Mus musculus Scn4a – Sodium channel protein type 4 subunit alpha

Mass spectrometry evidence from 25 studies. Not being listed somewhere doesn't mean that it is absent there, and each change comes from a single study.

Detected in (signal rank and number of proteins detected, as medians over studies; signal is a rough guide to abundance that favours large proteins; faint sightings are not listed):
- muscle  no. 820 of 3500 (1 study)
- triceps brachii muscle  no. 840 of 2000 (1 study)
- diaphragm  no. 1600 of 6100 (1 study)
- skeletal muscle  no. 1300 of 3200 (11 studies, middle half 1100 to 1800)
- gastrocnemius muscle  no. 1500 of 3800 (4 studies, 990 to 1700)
- tibialis anterior muscle  no. 1400 of 3000 (1 study)
- quadriceps muscle  no. 1700 of 4000 (3 studies, 970 to 2700)
- soleus muscle  no. 2300 of 5100 (2 studies, 2000 to 2500)
- muscle-tendon junction  no. 2200 of 3400 (1 study)
- hypothalamus  no. 3500 of 6000 (1 study)

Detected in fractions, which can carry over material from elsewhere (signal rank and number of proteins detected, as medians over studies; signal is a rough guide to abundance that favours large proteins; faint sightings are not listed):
- gastrocnemius muscle, soluble fraction  no. 370 of 4300 (1 study)
- striatum, synaptosomes  no. 1100 of 7800 (1 study)

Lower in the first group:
- COX10 knockout vs wild type [gastrocnemius muscle of adult male mice]: 2.9-fold (n=3)
- p300/CBP double knockout (day 5) vs wild type [tibialis anterior skeletal muscle of adult mice]: 1.5-fold (n=3)

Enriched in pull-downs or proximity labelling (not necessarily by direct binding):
- neurofascin-155-TurboID proximity labelling vs no-TurboID control [streptavidin pull-downs from sternocleidomastoid muscle of biotin-injected mice]: quantified only in Nfasc-TurboID (n=2)